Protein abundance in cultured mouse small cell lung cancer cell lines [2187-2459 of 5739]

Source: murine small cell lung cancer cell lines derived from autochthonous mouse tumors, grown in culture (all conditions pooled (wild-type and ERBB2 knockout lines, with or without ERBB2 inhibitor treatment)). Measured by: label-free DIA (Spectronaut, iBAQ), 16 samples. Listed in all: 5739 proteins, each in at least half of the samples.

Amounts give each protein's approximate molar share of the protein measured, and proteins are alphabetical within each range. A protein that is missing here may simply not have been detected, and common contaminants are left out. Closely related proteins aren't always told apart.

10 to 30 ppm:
gene name	protein
Abitram	Protein Abitram
Acaca	Acetyl-CoA carboxylase 1
Acadsb	Short/branched chain specific acyl-CoA dehydrogenase, mitochondrial
Acyp1	Acylphosphatase-1
Adissp	Adipose-secreted signaling protein
Adnp	Activity-dependent neuroprotector homeobox protein
Akap12	A-kinase anchor protein 12
Akt1s1	Proline-rich AKT1 substrate 1
Aldh16a1	Aldehyde dehydrogenase family 16 member A1
Ankfy1	Rabankyrin-5
Ano1	Anoctamin-1
Ap1m1	AP-1 complex subunit mu-1
Ap3d1	AP-3 complex subunit delta-1
Ap3s1	AP-3 complex subunit sigma-1
Apeh	Acylamino-acid-releasing enzyme
Aqr	RNA helicase aquarius
Arf4	ADP-ribosylation factor 4
Arhgef7	Rho guanine nucleotide exchange factor 7
Arid1a	AT-rich interactive domain-containing protein 1A
Armc10	Armadillo repeat-containing protein 10
Atp13a1	Endoplasmic reticulum transmembrane helix translocase
Atp6v1c1	V-type proton ATPase subunit C 1
Aurka	Aurora kinase A
Bag3	BAG family molecular chaperone regulator 3
Bcar1	Breast cancer anti-estrogen resistance protein 1
Bphl	Serine hydrolase BPHL
Bzw2	eIF5-mimic protein 1
Capn5	Calpain-5
Casc3	Protein CASC3
Cav2	Caveolin-2
Ccdc22	Coiled-coil domain-containing protein 22
Ccn1	CCN family member 1
Ccnt1	Cyclin-T1
Cdc123	Translation initiation factor eIF2 assembly protein
Cdk5	Cyclin-dependent kinase 5
Cdkn2aipnl	CDKN2AIP N-terminal-like protein
Cggbp1	CGG triplet repeat-binding protein 1
Chmp2b	Charged multivesicular body protein 2b
Ciao1	Probable cytosolic iron-sulfur protein assembly protein CIAO1
Cirbp	Cold-inducible RNA-binding protein
Cldn3	Claudin-3
Cldn4	Claudin-4
Clip1	CAP-Gly domain-containing linker protein 1
Clns1a	Methylosome subunit pICln
Clpx	ATP-dependent clpX-like chaperone, mitochondrial
Cnbp	CCHC-type zinc finger nucleic acid binding protein
Cobll1	Cordon-bleu protein-like 1
Cox20	Cytochrome c oxidase assembly protein COX20, mitochondrial
Crip2	Cysteine-rich protein 2
Crkl	Crk-like protein
Crlf3	Cytokine receptor-like factor 3
Crnkl1	Crooked neck-like protein 1
Cryzl1	Quinone oxidoreductase-like protein 1
Ctsh	Pro-cathepsin H
Dbr1	Lariat debranching enzyme
Ddx56	Probable ATP-dependent RNA helicase DDX56
Dhrs4	Dehydrogenase/reductase SDR family member 4
Dohh	Deoxyhypusine hydroxylase
Eif2b2	Translation initiation factor eIF2B subunit beta
Eif2b5	Translation initiation factor eIF2B subunit epsilon
Eif4e2	Eukaryotic translation initiation factor 4E type 2
Elp4	Elongator complex protein 4
Enkd1	Enkurin domain-containing protein 1
Epdr1	Mammalian ependymin-related protein 1
Epm2aip1	EPM2A-interacting protein 1
Eppk1	Epiplakin
Eri1	3'-5' exoribonuclease 1
Etfdh	Electron transfer flavoprotein-ubiquinone oxidoreductase, mitochondrial
Exoc7	Exocyst complex component 7
Exosc9	Exosome complex component RRP45
F11r	Junctional adhesion molecule A
Fads2	Acyl-CoA 6-desaturase
Faim	Fas apoptotic inhibitory molecule 1
Fam136a	Protein FAM136A
Fgd3	FYVE, RhoGEF and PH domain-containing protein 3
Fis1	Mitochondrial fission 1 protein
Fosl2	Fos-related antigen 2
Fscn1	Fascin
Fth1	Ferritin heavy chain
Fundc2	FUN14 domain-containing protein 2
Fxr2	RNA-binding protein FXR2
Gatad2b	Transcriptional repressor p66-beta
Gcdh	Glutaryl-CoA dehydrogenase, mitochondrial
Gclc	Glutamate--cysteine ligase catalytic subunit
Gfer	FAD-linked sulfhydryl oxidase ALR
Gmppb	Mannose-1-phosphate guanylyltransferase catalytic subunit beta
Gmpr2	GMP reductase 2
Gng12	Guanine nucleotide-binding protein G(I)/G(S)/G(O) subunit gamma-12
Gnpnat1	Glucosamine 6-phosphate N-acetyltransferase
Gpsm1	G-protein-signaling modulator 1
Grcc10	Protein C10
Gsk3b	Glycogen synthase kinase-3 beta
Gstz1	Maleylacetoacetate isomerase
Guk1	Guanylate kinase
Gys1	Glycogen [starch] synthase, muscle
Hccs	Holocytochrome c-type synthase
Hdac6	Protein deacetylase HDAC6
Heatr3	HEAT repeat-containing protein 3
Hectd1	E3 ubiquitin-protein ligase HECTD1
Hibadh	3-hydroxyisobutyrate dehydrogenase, mitochondrial
Hibch	3-hydroxyisobutyryl-CoA hydrolase, mitochondrial
Hint2	Adenosine 5'-monophosphoramidase HINT2
Hmg20a	High mobility group protein 20A
Hook3	Protein Hook homolog 3
Hsd17b11	Estradiol 17-beta-dehydrogenase 11
Hspa4l	Heat shock 70 kDa protein 4L
Hspb1	Heat shock protein beta-1
Htra2	Serine protease HTRA2, mitochondrial
Ilkap	Integrin-linked kinase-associated serine/threonine phosphatase 2C
Ints5	Integrator complex subunit 5
Ipo8	Importin-8
Ipo9	Importin-9
Isy1	Pre-mRNA-splicing factor ISY1 homolog
Itgb4	Integrin beta-4
Kank2	KN motif and ankyrin repeat domain-containing protein 2
Kif2a	Kinesin-like protein KIF2A
Kpna1	Importin subunit alpha-5
L2hgdh	L-2-hydroxyglutarate dehydrogenase, mitochondrial
Lage3	EKC/KEOPS complex subunit Lage3
Lamb1	Laminin subunit beta-1
Letm1	Mitochondrial proton/calcium exchanger protein
Llgl2	LLGL scribble cell polarity complex component 2
Lrrc40	Leucine-rich repeat-containing protein 40
Lsm1	U6 snRNA-associated Sm-like protein LSm1
Lsm14b	Protein LSM14 homolog B
Lypla2	Acyl-protein thioesterase 2
Lzic	Protein LZIC
Mad2l1	Mitotic spindle assembly checkpoint protein MAD2A
Mal2	Protein MAL2
Mavs	Mitochondrial antiviral-signaling protein
Mbp	Myelin basic protein
Mccc2	Methylcrotonoyl-CoA carboxylase beta chain, mitochondrial
Mecr	Enoyl-[acyl-carrier-protein] reductase, mitochondrial
Med28	Mediator of RNA polymerase II transcription subunit 28
Mettl16	RNA N(6)-adenosine-methyltransferase METTL16
Mfge8	Lactadherin
Mindy3	Ubiquitin carboxyl-terminal hydrolase MINDY-3
Mlf2	Myeloid leukemia factor 2
Mpp1	55 kDa erythrocyte membrane protein
Mprip	Myosin phosphatase Rho-interacting protein
Mrpl1	Large ribosomal subunit protein uL1m
Mrpl23	Large ribosomal subunit protein uL23m
Mrpl42	Large ribosomal subunit protein mL42
Mrpl45	Large ribosomal subunit protein mL45
Mrpl49	Large ribosomal subunit protein mL49
Mrps27	Small ribosomal subunit protein mS27
Mrps35	Small ribosomal subunit protein mS35
Mtarc2	Mitochondrial amidoxime reducing component 2
Myo1d	Unconventional myosin-Id
Naf1	H/ACA ribonucleoprotein complex non-core subunit NAF1
Napg	Gamma-soluble NSF attachment protein
Nckap1	Nck-associated protein 1
Ndufb6	NADH dehydrogenase [ubiquinone] 1 beta subcomplex subunit 6
Ndufs4	NADH dehydrogenase [ubiquinone] iron-sulfur protein 4, mitochondrial
Nectin2	Nectin-2
Nedd4l	E3 ubiquitin-protein ligase NEDD4-like
Nes	Nestin
Nfkb1	Nuclear factor NF-kappa-B p105 subunit
Nfs1	Cysteine desulfurase
Nme3	Nucleoside diphosphate kinase 3
Nol6	Nucleolar protein 6
Nop53	Ribosome biogenesis protein NOP53
Nqo2	Ribosyldihydronicotinamide dehydrogenase [quinone]
Nt5c3b	7-methylguanosine phosphate-specific 5'-nucleotidase
Nup107	Nuclear pore complex protein Nup107
Nup160	Nuclear pore complex protein Nup160
Nup214	Nuclear pore complex protein Nup214
Nxt1	NTF2-related export protein 1
Opa1	Dynamin-like GTPase OPA1, mitochondrial
Osbpl3	Oxysterol-binding protein-related protein 3
Otud4	OTU domain-containing protein 4
Oxnad1	Oxidoreductase NAD-binding domain-containing protein 1
P4ha1	Prolyl 4-hydroxylase subunit alpha-1
Paip1	Polyadenylate-binding protein-interacting protein 1
Pak1	Serine/threonine-protein kinase PAK 1
Pcbd1	Pterin-4-alpha-carbinolamine dehydratase
Pcyt1a	Choline-phosphate cytidylyltransferase A
Phf6	PHD finger protein 6
Phldb2	Pleckstrin homology-like domain family B member 2
Pigt	GPI-anchor transamidase component PIGT
Plau	Urokinase-type plasminogen activator
Plscr3	Phospholipid scramblase 3
Pole3	DNA polymerase epsilon subunit 3
Ppl	Periplakin
Ppm1b	Protein phosphatase 1B
Ppp1r12a	Protein phosphatase 1 regulatory subunit 12A
Ppp1r18	Phostensin
Ppp1r21	Protein phosphatase 1 regulatory subunit 21
Ppp3ca	Protein phosphatase 3 catalytic subunit alpha
Ppp5c	Serine/threonine-protein phosphatase 5
Ppwd1	Peptidylprolyl isomerase domain and WD repeat-containing protein 1
Prc1	Protein regulator of cytokinesis 1
Prmt7	Protein arginine N-methyltransferase 7
Prps2	Ribose-phosphate pyrophosphokinase 2
Ptp4a1	Protein tyrosine phosphatase type IVA 1
Pum2	Pumilio homolog 2
Q6PIU9	Uncharacterized protein FLJ45252 homolog
Q9CWU4	UPF0690 protein C1orf52 homolog
Rad23a	UV excision repair protein RAD23 homolog A
Rad50	DNA repair protein RAD50
Rad51	DNA repair protein RAD51 homolog 1
Rai14	Ankycorbin
Rbm10	RNA-binding protein 10
Rbm7	RNA-binding protein 7
Rbx1	E3 ubiquitin-protein ligase RBX1
Reep6	Receptor expression-enhancing protein 6
Rer1	Protein RER1
Ric8a	Chaperone Ric-8A
Rnaseh2c	Ribonuclease H2 subunit C
Rnf181	E3 ubiquitin-protein ligase RNF181
RO60	RNA-binding protein Ro60
Rpa3	Replication protein A 14 kDa subunit
Rps19bp1	Active regulator of SIRT1
Rrp15	RRP15-like protein
Sap30bp	SAP30-binding protein
Sars2	Serine--tRNA ligase, mitochondrial
Sco2	Protein SCO2 homolog, mitochondrial
Scoc	Short coiled-coil protein
Scpep1	Retinoid-inducible serine carboxypeptidase
Scyl1	N-terminal kinase-like protein
Scyl2	SCY1-like protein 2
Slc1a5	Neutral amino acid transporter B(0)
Slc7a5	Large neutral amino acids transporter small subunit 1
Slx9	Ribosome biogenesis protein SLX9 homolog
Smarcb1	SWI/SNF-related matrix-associated actin-dependent regulator of chromatin subfamily B member 1
Smarcc2	SWI/SNF complex subunit SMARCC2
Smchd1	Structural maintenance of chromosomes flexible hinge domain-containing protein 1
Smtn	Smoothelin
Smyd5	Protein-lysine N-trimethyltransferase SMYD5
Snf8	Vacuolar-sorting protein SNF8
Snx27	Sorting nexin-27
Son	Protein SON
Sparc	SPARC
Srpra	Signal recognition particle receptor subunit alpha
Ssh3	Protein phosphatase Slingshot homolog 3
Stoml2	Stomatin-like protein 2, mitochondrial
Stx5	Syntaxin-5
Sun2	SUN domain-containing protein 2
Surf4	Surfeit locus protein 4
Tfam	Transcription factor A, mitochondrial
Thoc1	THO complex subunit 1
Thumpd3	tRNA (guanine(6)-N(2))-methyltransferase THUMP3
Timm10b	Mitochondrial import inner membrane translocase subunit Tim10 B
Timm8b	Mitochondrial import inner membrane translocase subunit Tim8 B
Tiprl	TIP41-like protein
Tkfc	Triokinase/FMN cyclase
Tmem214	Transmembrane protein 214
Triap1	TP53-regulated inhibitor of apoptosis 1
Trim25	E3 ubiquitin/ISG15 ligase TRIM25
Trmt2a	tRNA (uracil-5-)-methyltransferase homolog A
Trmt5	tRNA (guanine(37)-N(1))-methyltransferase
Tsc22d1	TSC22 domain family protein 1
Tst	Thiosulfate sulfurtransferase
Tubb4a	Tubulin beta-4A chain
Ube3a	Ubiquitin-protein ligase E3A
Ubfd1	Ubiquitin domain-containing protein UBFD1
Uqcc2	Ubiquinol-cytochrome c reductase complex assembly factor 2
Usp15	Ubiquitin carboxyl-terminal hydrolase 15
Usp4	Ubiquitin carboxyl-terminal hydrolase 4
Utp14a	U3 small nucleolar RNA-associated protein 14 homolog A
Vcpkmt	Protein N-lysine methyltransferase METTL21D
Vps26b	Vacuolar protein sorting-associated protein 26B
Vti1b	Vesicle transport through interaction with t-SNAREs homolog 1B
Vwa5a	von Willebrand factor A domain-containing protein 5A
Wdr46	WD repeat-containing protein 46
Wdr75	WD repeat-containing protein 75
Xpo5	Exportin-5
Xrcc5	X-ray repair cross-complementing protein 5
Xrcc6	X-ray repair cross-complementing protein 6
Yme1l1	ATP-dependent zinc metalloprotease YME1L1
Yy1	Transcriptional repressor protein YY1
Zfp36l1	mRNA decay activator protein ZFP36L1
Zmpste24	CAAX prenyl protease 1 homolog